**Homo sapiens Melanocyte-stimulating hormone receptor (A0A0B4J269)**

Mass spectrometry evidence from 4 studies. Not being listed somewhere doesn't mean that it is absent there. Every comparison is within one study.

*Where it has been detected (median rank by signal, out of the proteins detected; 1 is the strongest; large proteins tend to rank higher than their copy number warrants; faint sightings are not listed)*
K029A cells | rank 180 of 6600 (1 study)
Caki-1 cells | rank 260 of 2200 (1 study)
786-O cells | rank 240 of 1600 (1 study)
hCMEC/D3 cells | rank 2100 of 3200 (1 study)

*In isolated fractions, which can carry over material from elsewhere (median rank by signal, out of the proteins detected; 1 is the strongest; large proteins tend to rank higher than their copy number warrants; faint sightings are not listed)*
MRC-5 cells, membranes | rank 48 of 870 (1 study)